# ybcH Uncharacterized protein YbcH in Escherichia coli

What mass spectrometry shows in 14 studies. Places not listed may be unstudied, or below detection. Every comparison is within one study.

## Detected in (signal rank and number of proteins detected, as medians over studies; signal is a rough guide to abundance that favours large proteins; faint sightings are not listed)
• cultured cells; no. 1400 of 2200 (11 studies, middle half 1100 to 1600)
• biofilm; no. 1800 of 2500 (1 study)

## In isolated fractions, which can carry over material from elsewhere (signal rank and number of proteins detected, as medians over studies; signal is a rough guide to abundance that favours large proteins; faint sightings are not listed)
• cultured cells, membrane vesicles; no. 280 of 1500 (1 study)
• cultured cells, membrane vesicles, gradient fraction 10; no. 250 of 1100 (1 study)
• cultured cells, membrane vesicles, gradient fraction 8; no. 370 of 2000 (1 study)
• cultured cells, membrane vesicles, gradient fraction 11; no. 480 of 1900 (1 study)
• cultured cells, membrane vesicles, gradient fraction 7; no. 560 of 2000 (1 study)

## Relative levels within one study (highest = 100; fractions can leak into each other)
• fractions of cultured cells: membrane vesicles 100, membrane vesicles, gradient fraction 8 90, membrane vesicles, gradient fraction 10 85, membrane vesicles, gradient fraction 11 65, down to membrane vesicles, gradient fraction 3 5

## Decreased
• Escherichia coli W3110 Δrha cells carrying a rhamnose-inducible expression vector, grown in LB | periplasmic hGH production (PhoA signal peptide) vs empty vector | quantified only in empty vector (n=3)
• Escherichia coli K-12 MG1655 cells grown in Gutnick minimal medium and nitrogen-starved for 24 h | hfq deletion vs wild type | 1.5x (n=3)